## Mus musculus Slc30a8, Proton-coupled zinc antiporter SLC30A8 [Q8BGG0]

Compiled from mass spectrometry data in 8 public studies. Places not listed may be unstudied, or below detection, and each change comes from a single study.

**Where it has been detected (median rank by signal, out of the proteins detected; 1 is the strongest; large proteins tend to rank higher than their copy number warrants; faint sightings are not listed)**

* pancreatic islets — no. 610 of 4300 (6 studies, 260 to 1600)
* MIN6 cells — no. 1200 of 8300 (1 study)

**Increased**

* SILAC heavy-labelled mouse MIN6 insulinoma cells; lean-mouse adipocyte EVs (ultracentrifugation) vs vehicle: 1.6× (n=4)

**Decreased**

* pancreatic islets of female mice; beta-cell Vps41 knockout vs floxed control: 3.5× (n=3)
* islets of Langerhans from young adult mice; beta-cell Atg7 knockout vs littermate control: 1.8× (n=3)